# Chlorocebus sabaeus Tyrosine-protein phosphatase non-receptor type (PTPN14) [A0A0D9RSP2]

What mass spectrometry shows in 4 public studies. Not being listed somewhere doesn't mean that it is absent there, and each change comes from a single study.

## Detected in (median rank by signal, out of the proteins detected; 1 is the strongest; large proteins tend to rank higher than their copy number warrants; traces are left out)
- Vero E6 cells — no. 2200 of 5100 (2 studies, 1200 to 3200)
- COS-7 cells — no. 3100 of 7900 (1 study)
- Vero E6 cells (Chlorocebus sabaeus with Severe acute respiratory syndrome coronavirus 2) — no. 2900 of 4400 (3 studies, 1200 to 3100)